LOC100284808 – 40S ribosomal protein S26, Zea mays

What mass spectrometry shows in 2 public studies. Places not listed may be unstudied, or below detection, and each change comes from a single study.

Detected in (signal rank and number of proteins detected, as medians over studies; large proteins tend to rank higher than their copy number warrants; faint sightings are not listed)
- root — #330 of 1000 (2 studies, 230 to 420)
- leaf — #450 of 1500 (1 study)

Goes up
- leaves of popcorn maize seedlings of the osmotic-sensitive inbred line 1877-3; PEG osmotic stress vs control in sensitive line: 1.6-fold (n=3)